**Alanine racemase N-terminal domain-containing protein (SAOUHSC_02433) in Staphylococcus aureus**

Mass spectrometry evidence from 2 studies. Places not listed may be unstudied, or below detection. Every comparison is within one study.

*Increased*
- monensin-resistant mutant 2 vs susceptible parent strain [Staphylococcus aureus USA300 JE2 strains grown in Mueller-Hinton broth]: 1.3x (n=2)
- monensin-resistant mutant 3 vs susceptible parent strain [Staphylococcus aureus USA300 JE2 strains grown in Mueller-Hinton broth]: 1.5x (n=2)

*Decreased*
- A549 cell infection environment vs TSB medium [ciprofloxacin-resistant Staphylococcus aureus (strain NCTC 8325 background)]: 2x (n=3)
- A549 cell infection environment vs TSB medium [ciprofloxacin-sensitive Staphylococcus aureus (strain NCTC 8325 background)]: 4.6x (n=3)
- ciprofloxacin-resistant vs ciprofloxacin-sensitive strain, both in TSB medium [ciprofloxacin-resistant Staphylococcus aureus (strain NCTC 8325 background) vs ciprofloxacin-sensitive Staphylococcus aureus (strain NCTC 8325 background)]: 1.8x (n=3)